## ULP2 (Ubiquitin-like-specific protease 2) in Saccharomyces cerevisiae

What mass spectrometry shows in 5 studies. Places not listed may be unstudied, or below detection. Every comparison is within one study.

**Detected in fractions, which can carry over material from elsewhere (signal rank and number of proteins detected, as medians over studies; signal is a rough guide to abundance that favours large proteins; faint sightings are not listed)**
- cultured cells, chromatin — #980 of 4600 (1 study)

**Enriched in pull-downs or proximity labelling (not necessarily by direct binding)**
- TAP-tag purifications from Saccharomyces cerevisiae cells vs total protein extract of Saccharomyces cerevisiae cells | Dhh1-TAP pull-down vs total extract | quantified only in Dhh1 pull-down (n=3)

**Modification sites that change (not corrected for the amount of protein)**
- S788 phosphorylation (P40537): Saccharomyces cerevisiae cells grown in SD medium | 8 days of starvation vs exponential growth, both untreated | 2.5-fold lower (n=3)
- S795 phosphorylation (P40537): Saccharomyces cerevisiae cells grown in synthetic dextrose complete medium | rapamycin for 1 h vs untreated, in npr1 deletion cells | 2.4-fold lower (n=3)
- S795 phosphorylation (P40537): Saccharomyces cerevisiae wild-type cells grown in synthetic dextrose complete medium | nitrogen starvation vs exponential growth, wild type | 3.1-fold lower (n=6)
- S894 phosphorylation (P40537): Saccharomyces cerevisiae cells grown in synthetic dextrose complete medium | rapamycin for 1 h vs untreated, in npr1 deletion cells | 1.6-fold higher (n=3)
- S894 phosphorylation (P40537): Saccharomyces cerevisiae wild-type cells grown in synthetic dextrose complete medium | nitrogen starvation vs exponential growth, wild type | 2-fold higher (n=6)
- S903 phosphorylation (P40537): Saccharomyces cerevisiae wild-type cells grown in synthetic dextrose complete medium | nitrogen starvation vs exponential growth, wild type | 1.8-fold lower (n=6)
- S917 phosphorylation (P40537): Saccharomyces cerevisiae wild-type cells grown in synthetic dextrose complete medium | nitrogen starvation vs exponential growth, wild type | 1.6-fold higher (n=6)